Kelch-like protein 22 (KLHL22), Homo sapiens

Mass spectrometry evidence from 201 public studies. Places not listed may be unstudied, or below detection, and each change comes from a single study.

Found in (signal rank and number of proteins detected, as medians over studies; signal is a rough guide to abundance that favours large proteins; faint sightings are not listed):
• cardiac organoids; #1100 of 6600 (1 study)
• HMy2.C1R cells; #1900 of 7700 (1 study)
• iPSC-derived cardiac cells; #1800 of 6800 (1 study)
• Huh7 cells (Homo sapiens with Dengue virus); #1200 of 1800 (1 study)
• iPSC-derived cortical neurons; #2200 of 5500 (2 studies, 2100 to 2200)
• umbilical vein endothelial cells; #2500 of 6500 (1 study)
• articular chondrocytes; #2900 of 7200 (1 study)
• brain; #2800 of 6300 (1 study)
• iPSC-derived retinal pigment epithelium; #3100 of 7600 (1 study)
• dentate gyrus; #2500 of 4900 (1 study)
• white matter; #3100 of 6900 (1 study)
• MDA-MB-231-LM2 cells; #2800 of 5600 (1 study)
• RERF-LC-KJ cells; #2200 of 3300 (1 study)
• dermal fibroblasts; #3100 of 6400 (3 studies, 2900 to 3800)
• hTERT RPE-1 cells; #3400 of 7800 (2 studies, 2500 to 4300)
• IMR-90 cells; #3400 of 7500 (1 study)
• Ishikawa cells; #3300 of 6800 (1 study)
• medulloblastoma tumor; #3700 of 8300 (1 study)
• Purkinje cells; #2300 of 3400 (1 study)
• kidney tubulointerstitium; #3400 of 6800 (1 study)
• iPSC-derived neurons; #3700 of 8100 (3 studies, 3500 to 4700)
• intestinal epithelial cell monolayers; #3100 of 5500 (1 study)
• thoracic aorta; #3400 of 6800 (1 study)
• osteoblasts; #3500 of 7100 (1 study)
• glioma stem cells; #3900 of 8500 (2 studies)
• HCT116 cells; #4200 of 9700 (2 studies, 2900 to 5400)
• cortical organoids; #3300 of 6100 (1 study)
• nasal mucosa; #2700 of 4000 (1 study)
• K562 cells; #3700 of 7500 (6 studies, 760 to 5300)
• MDA-MB-468 cells; #3900 of 8200 (2 studies, 2700 to 5100)
• BJ-5ta cells; #3400 of 6400 (1 study)
• fibroblasts (Homo sapiens with Murine respirovirus); #3700 of 7300 (1 study)
• D283 Med cells; #4200 of 9600 (1 study)
• perirhinal cortex; #3100 of 4900 (1 study)
• medulloblastoma; #3800 of 7700 (2 studies, 3600 to 4100)
• induced neurons; #3900 of 8000 (2 studies, 3600 to 4200)
• HEK293T cells; #3900 of 7800 (9 studies, middle half 3300 to 4900)
• CA1 region of hippocampus; #3300 of 5300 (1 study)
• iPSC-derived astrocytes; #3700 of 6900 (2 studies, 3600 to 3800)
• sperm; #3700 of 6800 (2 studies, 2400 to 5100)
• myocardium; #3500 of 6000 (1 study)
• T47D cells; #3600 of 6200 (2 studies, 3100 to 4100)
• hippocampal graft (Homo sapiens with Mus musculus); #4000 of 7600 (1 study)
• temporal cortex; #3200 of 4800 (2 studies, 2900 to 3500)
• substantia nigra; #3300 of 5000 (2 studies, 3000 to 3500)
• BT-474 cells; #3600 of 6100 (3 studies, 2400 to 5900)
• breast; #4000 of 7300 (1 study)
• cerebral organoids; #4100 of 7500 (3 studies, 2600 to 4300)
• BT-549 cells; #4000 of 7200 (2 studies, 3800 to 4300)
• MRC-5 cells (Homo sapiens with Simian adenovirus Y25 with Severe acute respiratory syndrome coronavirus 2); #3600 of 5900 (1 study)
• fibroblasts; #4000 of 7000 (2 studies, 3500 to 4500)
• iPSC-derived dopaminergic neurons; #4500 of 8800 (1 study)
• MRC-5 cells; #3700 of 5900 (1 study)
• mesangial cells; #4000 of 6800 (1 study)
• neural progenitor cells; #4200 of 7500 (2 studies, 3800 to 4500)
• cerebral cortex; #3600 of 5500 (2 studies, 3300 to 3900)
• lentoid bodies; #4500 of 8700 (1 study)
• soleus muscle; #3700 of 5800 (1 study)
• peripheral blood leukemia cells; #3700 of 5600 (1 study)
• HepG2 cells; #4000 of 6600 (2 studies, 2500 to 5500)
• bone marrow mesenchymal stem cells; #4200 of 7100 (1 study)
• SK-BR-3 cells; #3700 of 5600 (1 study)
• iPSC-derived cardiomyocytes; #4000 of 6200 (3 studies, 3800 to 7100)
• telencephalic organoids; #3900 of 5900 (1 study)
• MDA-MB-231 cells; #4300 of 7000 (3 studies, 3100 to 6200)
• THP-1 cells; #4100 of 6400 (1 study)
• MV4-11 cells; #4600 of 8100 (2 studies, 3400 to 5900)
• liver sinusoidal endothelial cells; #4300 of 6800 (1 study)
• midbrain organoids; #4100 of 6300 (1 study)
• memory T cells; #3900 of 5500 (1 study)
• Merkel cell carcinoma xenograft tumor (Homo sapiens with Mus musculus); #5400 of 11000 (1 study)
• Huh7 cells; #5300 of 10000 (2 studies, 5000 to 5600)
• MEL202 R625G-DEG cells; #4700 of 7900 (1 study)
• prefrontal cortex; #4900 of 8500 (1 study)
• skin fibroblasts; #4500 of 7300 (2 studies, 3300 to 5800)
• SH-SY5Y cells; #5000 of 8900 (6 studies, 1600 to 6200)
• HEK293 cells; #4700 of 7700 (11 studies, middle half 4500 to 5000)
• iPSC-derived neuronal cells; #4700 of 7600 (1 study)
• cholangiocytes; #4600 of 7500 (1 study)
• valve interstitial cells; #4700 of 7600 (1 study)
• hepatic stellate cells; #4300 of 6400 (1 study)
• A2780 cells; #4700 of 7600 (2 studies, 4200 to 5300)
• fibroblasts (Homo sapiens with Human betaherpesvirus 5); #4500 of 6900 (1 study)
• HAP1 cells; #4800 of 7600 (5 studies, 4300 to 6100)
• kidney; #4400 of 6400 (1 study)
• iPSC-derived neural cells; #5000 of 8300 (1 study)
• pancreatic tumor; #4800 of 7600 (1 study)
• pancreatic islets; #4600 of 6900 (1 study)
• HFFF2 cells; #4500 of 6700 (1 study)
• OV81.2 cells; #4700 of 7200 (1 study)
• MCF-7 cells; #4800 of 7600 (5 studies, 4100 to 6000)
• synovial membrane; #4600 of 7000 (1 study)
• kidney tubular epithelial cells; #5300 of 9200 (1 study)
• U2OS cells; #5000 of 8000 (4 studies, 4700 to 6300)
• HaCaT cells; #5300 of 9000 (2 studies, 4900 to 5700)
• hESC-derived organoids; #4800 of 7200 (1 study)
• ARPE-19 cells; #5100 of 8300 (1 study)
• SK-MEL-28 cells; #5900 of 11000 (1 study)
• LS180 cells; #6100 of 11000 (1 study)
• Jurkat cells; #5200 of 7700 (3 studies, 4200 to 5600)
• LNCaP cells; #5500 of 8800 (1 study)
• HT-29 cells; #5200 of 7500 (1 study)
• colorectal tumor; #6000 of 10000 (1 study)
• Ewing sarcoma cells; #5100 of 7300 (1 study)
• melanoma cells; #5100 of 7400 (1 study)
• BE(2)-C cells; #5200 of 7400 (1 study)
• HEK293 Flp-In cells; #5600 of 8400 (1 study)
• HUVEC; #5600 of 8500 (3 studies, 3500 to 6200)
• T-REx-293 cells; #5800 of 8900 (1 study)
• kidney endothelial cells; #5700 of 8500 (1 study)
• lung endothelial cells; #5700 of 8500 (1 study)
• KYSE-270 cells; #5700 of 8300 (1 study)
• COR-L24 cells; #5800 of 8500 (1 study)
• brain endothelial cells; #5900 of 8500 (1 study)
• aortic endothelial cells; #5900 of 8600 (1 study)
• MAST109 cells; #6100 of 8700 (1 study)
• 1321N1 cells; #6900 of 11000 (1 study)
• NCI-H660 cells; #6600 of 9500 (1 study)
• prostate cancer cells; #6700 of 9600 (1 study)

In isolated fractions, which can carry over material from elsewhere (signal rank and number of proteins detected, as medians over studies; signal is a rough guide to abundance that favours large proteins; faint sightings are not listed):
• angular gyrus, sarkosyl-insoluble fraction; #1200 of 7500 (1 study)

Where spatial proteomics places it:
• cytosol; U2OS cells, NCI-H727 cells, HEK293 cells, SGBS adipocytes
• cytosol, including cytoskeleton; HCC827 cells, NCI-H322 cells

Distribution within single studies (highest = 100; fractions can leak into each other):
• HCC1419 cells 100, CAL-51 cells 78, MDA-MB-157 cells 60, MCF7 cells 57, down to BT-20 cells 33
• MHH-CALL-3 cells 100, HAL-01 cells 96, A3 cells 88, SUP-B15 cells 86, down to MOLT-16 cells 27
• SNU-182 cells 100, HLF cells 16, SNU-387 cells 11, HLE cells 9, down to PLC/PRF/5 cells 1
• fractions of neural stem cells: cytosol 100, whole 80, nucleus 39
• K562 cells 100, MOLM-16 cells 29, NOMO-1 cells 23

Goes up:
• day 43 vs day 0 of differentiation — human cerebral organoids derived from stem cells — 1.5x (n=4)
• day 70 vs day 0 of differentiation — human cerebral organoids derived from stem cells — 2x (n=4)
• day 120 vs day 0 of differentiation — human cerebral organoids derived from stem cells — 2x (n=4)
• cortical organoids (IDMA medium) vs undifferentiated iPSCs — 10-week cortical organoids differentiated from human induced pluripotent stem cells vs human induced pluripotent stem cells (UCLiOO017-A-1 line) — 14x (n=3)
• cortical organoids (BrainPhys medium) vs undifferentiated iPSCs — 10-week cortical organoids differentiated from human induced pluripotent stem cells vs human induced pluripotent stem cells (UCLiOO017-A-1 line) — 15x (n=3)
• AOX expression in COX6B1 knockout vs COX6B1 knockout — human HEK293 cells — 1.6x (n=3)
• chronic heat stress 39 °C for 4 days vs 37 °C, wild type — human HEK293T cells — 1.9x (n=3)
• chronic heat stress 39 °C for 4 days vs 37 °C, Hsp90α knockout — human HEK293T cells — 1.8x (n=3)
• chronic heat stress 39 °C for 4 days vs 37 °C, Hsp90β knockout — human HEK293T cells — 1.5x (n=3)
• induced hepatocytes vs iPSCs, both control — induced hepatocytes differentiated from human iPSCs in culture vs human induced pluripotent stem cells — 1.8x (n=5)
• Ngn2-induced neurons (18 days) vs hiPSCs — human hiPSC-derived Ngn2-induced neurons vs human hiPSCs — 11x (n=2)
• day 1 vs day 0 of neuronal differentiation — H9 human embryonic stem cells differentiating into induced neurons by NGN2 induction — 1.6x (n=2)
• day 2 vs day 0 of neuronal differentiation — H9 human embryonic stem cells differentiating into induced neurons by NGN2 induction — 2.1x (n=2)
• day 6 vs day 0 of neuronal differentiation — H9 human embryonic stem cells differentiating into induced neurons by NGN2 induction — 1.4x (n=2)
• day 8 vs day 0 of neuronal differentiation — H9 human embryonic stem cells differentiating into induced neurons by NGN2 induction — 1.7x (n=2); this study has 2 more such comparisons
• day 14 of neuronal induction vs undifferentiated iPSCs — human iPSC-derived cells carrying doxycycline-inducible NGN2, cultured feeder-free — 2.2x (n=3)
• day 60 vs day 5 of maturation, wild type — human iPSC-derived cardiomyocytes — 4x (n=3)
• day 60 vs day 5 of maturation, cTnC D65A mutant — human iPSC-derived cardiomyocytes — 10x (n=3)
• iPSC-derived endothelial cells (day 21) vs undifferentiated iPSCs — human iPSC-derived endothelial cells vs human induced pluripotent stem cells — 2.8x (n=3)
• day 17 of differentiation vs day 0 — human induced pluripotent stem cells differentiated into keratinocytes in culture — 3.5x (n=5)
• day 3 of neuronal differentiation vs undifferentiated iPSCs — human KOLF2.1J iPSCs differentiated into neurons in culture — 2.6x (n=5)
• day 10 of neuronal differentiation vs undifferentiated iPSCs — human KOLF2.1J iPSCs differentiated into neurons in culture — 2.3x (n=5)
• day 14 of neuronal differentiation vs undifferentiated iPSCs — human KOLF2.1J iPSCs differentiated into neurons in culture — 3.1x (n=5)
• day 21 of neuronal differentiation vs undifferentiated iPSCs — human KOLF2.1J iPSCs differentiated into neurons in culture — 4.3x (n=5)
• day 28 of neuronal differentiation vs undifferentiated iPSCs — human KOLF2.1J iPSCs differentiated into neurons in culture — 4.4x (n=5)
• day 7 of differentiation vs day 0 iPSCs — human Ff-I01 iPSCs differentiated into hepatocyte-like cells in 2D culture — 1.5x (n=3)
• day 9 of differentiation vs day 0 iPSCs — human Ff-I01 iPSCs differentiated into hepatocyte-like cells in 2D culture — 1.5x (n=3)
• day 11 of differentiation vs day 0 iPSCs — human Ff-I01 iPSCs differentiated into hepatocyte-like cells in 2D culture — 1.7x (n=3)
• day 13 of differentiation vs day 0 iPSCs — human Ff-I01 iPSCs differentiated into hepatocyte-like cells in 2D culture — 1.9x (n=3)
• TGF-β1 (10 days) vs untreated — human MCF10A cells — 1.4x (n=2)
• co-culture with neural progenitor cells vs spheroids alone — human MCF-7 breast cancer cells FACS-sorted from 3D spheroids — 1.6x (n=4)
• IGF1 supplementation vs none, day 5 of differentiation — primary human myotubes differentiated in culture from skeletal muscle myoblasts in serum-free medium — 2x (n=4)
• IGF1 supplementation vs none, day 7 of differentiation — primary human myotubes differentiated in culture from skeletal muscle myoblasts in serum-free medium — 2.1x (n=4)
• IGF1 supplementation vs none, day 9 of differentiation — primary human myotubes differentiated in culture from skeletal muscle myoblasts in serum-free medium — 2.1x (n=4)
• RMC-7977 (168 h) vs DMSO — human PANC-1 pancreatic cancer cells — 1.8x (n=3)
• PC3 prostate cancer cells vs benign RWPE-1 cells, both in MEM — human PC3 prostate cancer cells vs human RWPE-1 benign prostate epithelial cells — 2x (n=3)
• day 8 vs day 0 of neuronal induction, 3D culture — human ReNcell neural stem cells differentiated into neurons — 1.5x (n=2)
• day 18 vs day 0 of neuronal induction, 3D culture — human ReNcell neural stem cells differentiated into neurons — 1.7x (n=2)
• CTCF degradation by IAA (24 h) vs untreated — human SEM B-cell acute lymphoblastic leukemia cells carrying an auxin-inducible degron on CTCF — 1.4x (n=3)
• CTCF degradation by IAA (48 h) vs untreated — human SEM B-cell acute lymphoblastic leukemia cells carrying an auxin-inducible degron on CTCF — 1.6x (n=3)

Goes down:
• prototypic OROV BeAn infection vs mock — brain organoids derived from human induced pluripotent stem cells — 1.9x (n=3)
• Torin plus CK2 inhibitor vs Torin alone — cultured human cells (FamB set) — 1.4x (n=4)
• doxycycline-induced EWSR1-FLI1 knockdown vs untreated — human EW-22 Ewing sarcoma cells with doxycycline-inducible EWSR1-FLI1 shRNA — 1.5x (n=3)
• doxycycline-induced EWSR1-ERG knockdown vs untreated — human EW-3 Ewing sarcoma cells with doxycycline-inducible EWSR1-ERG shRNA — 1.6x (n=3)
• 5 µM FRB56 vs untreated — patient-derived GNS166 glioma stem cells cultured as adherent neural stem cell cultures — 1.6x (n=4)
• CB039 (24 h) vs DMSO — human HCT-116 colon cancer cells — 1.7x (n=4)
• CB093 (24 h) vs DMSO — human HCT-116 colon cancer cells — 1.5x (n=4)
• auxin-induced UPF1 depletion (24 h) vs DMSO — human HCT116 cells with auxin-inducible degron-tagged UPF1 — 1.6x (n=4)
• CC-885 (1 µM, 24 h) vs DMSO — human HEK293 cells — 1.3x (n=3)
• hypoxia (1% O2, 1 week) vs normoxia (21% O2) — human HEK293 wild-type cells — 1.8x (n=3)
• DMAG-17 (3 days) vs untreated — proliferative early-passage human IMR90 lung fibroblasts — 2.4x (n=3)
• iPSC 201B7 vs parental dermal fibroblasts — human induced pluripotent stem cells 201B7 vs human dermal fibroblasts HDF1388 in culture — 4.8x (n=3)
• doxycycline-induced expanded PABPN1 (Ala16) vs vehicle — cytosolic fraction of human MB135 myoblasts with inducible PABPN1 Ala16 — 1.8x (n=3)
• day 10 vs day 1 of differentiation, with IGF1 — primary human myotubes differentiated in culture from skeletal muscle myoblasts in serum-free medium — 1.7x (n=4)
• IFN-γ (48 h) vs no IFN-γ, both with negative control siRNA — human NCI-H1944 lung adenocarcinoma cells — 1.7x (n=3)
• IFN-γ (48 h) vs no IFN-γ, both with PTP4A1 siRNA — human NCI-H1944 lung adenocarcinoma cells — 1.5x (n=3)
• compound T (48 h) vs DMSO — human PC3 cells — 1.6x (n=3)
• 48 h after enzymatic dissociation vs undissociated monolayer — human induced pluripotent stem cell-derived retinal pigment epithelium monolayers — 1.4x (n=3)
• differentiation for 10 days vs undifferentiated, wild type — human SH-SY5Y neuroblastoma cells — 1.6x (n=3)
• temozolomide for 21 days vs untreated — human U251 glioblastoma cells under continuous temozolomide treatment — 2x (n=5)
• TBXT-inhibiting DARPin D4 vs control DARPin E3_5, both with IGFBP3 knockout — human UM-Chor1 chordoma cells expressing Cas9 — 1.6x (n=3)
• reconditioning with whole blood vs decellularized — tissue-engineered human veins — 1.7x (n=15)
• TA shRNA knockdown vs no knockdown, both with doxycycline for 9 days — human WaGa Merkel cell carcinoma cells — quantified only in control (n=3)

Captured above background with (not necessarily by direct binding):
• wild-type GCase pull-down vs empty vector control — anti-FLAG pull-downs from human Flp-In T-REx HEK293 cells inducibly expressing V5-FLAG-tagged GCase or empty vector — 3.4x (n=2)
• E326K GCase pull-down vs empty vector control — anti-FLAG pull-downs from human Flp-In T-REx HEK293 cells inducibly expressing V5-FLAG-tagged GCase or empty vector — 3.7x (n=2)
• GFP-NRBP1 pull-down vs wild-type cells (no GFP), both treated with 0.5 M sorbitol for 30 min — anti-GFP pull-downs from human HEK293 cells — quantified only in GFP-NRBP1 sorbitol (n=5, technical repeats)
• ubiquitin pull-down vs empty beads — Strep-Tactin pull-downs from human HEK293T cell lysate — 76x (n=3)
• organic solvent extraction of cross-linked nucleic acid-protein complexes vs total cell lysate — human 293T cells — 18x (n=3)
• Strep-tagged ubiquitin pull-down vs empty beads — Strep-Tactin pull-downs from human HEK293T whole cell extract — quantified only in Ub wild type (n=3)
• His6-Max pull-down vs His6-GFP control pull-down — His6-tagged bait pull-downs on m-IMAC columns from human MCF-7 cell lysate — 3.2x (n=3, technical repeats)

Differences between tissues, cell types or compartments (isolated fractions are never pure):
• nucleus vs cytosol, resting cells — Homo sapiens CD4+ T cells — 2.3x lower (n=3)
• membrane/organelle fraction vs cytosol, resting cells — Homo sapiens CD4+ T cells — 2x lower (n=3)
• nucleus vs whole cell input — human neural stem cells — 2x lower (n=4)
• nucleus vs cytosol — human neural stem cells — 2.6x lower (n=4)

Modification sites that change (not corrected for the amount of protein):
• T605 phosphorylation (Q53GT1): 10% serum (10 min) vs untreated — human BT-474 cells — 2.3x lower (n=4)
• T605 phosphorylation (Q53GT1): 10% serum (10 min) vs untreated — human cardiac myocytes (HCM) in culture — 3.4x lower (n=4)
• T605 phosphorylation (Q53GT1): MRTX1257 (72 h) vs DMSO — human NCI-H358 lung cancer cells — 1.9x higher (n=4)
• T605 phosphorylation (Q53GT1): 10% serum (10 min) vs untreated — human ML-1 cells — 2.5x lower (n=4)
• T605 phosphorylation (Q53GT1): 2 µM rosiglitazone vs solvent control — differentiated human SGBS adipocytes at day 12 — 2.9x higher (n=4)
• T605 phosphorylation (Q53GT1): insulin (10 nM, 15 min) vs unstimulated — human SH-SY5Y neuroblastoma cells, serum-starved for 4 h — 1.7x higher (n=5)
• T605 phosphorylation (Q53GT1): MRTX1257 (72 h) vs DMSO — human SW837 colorectal cancer cells — 1.4x higher (n=4)
• T605 phosphorylation (Q53GT1): 10 µM ALGERNON (72 h) vs untreated — human U251 glioblastoma cells — 1.6x lower (n=4)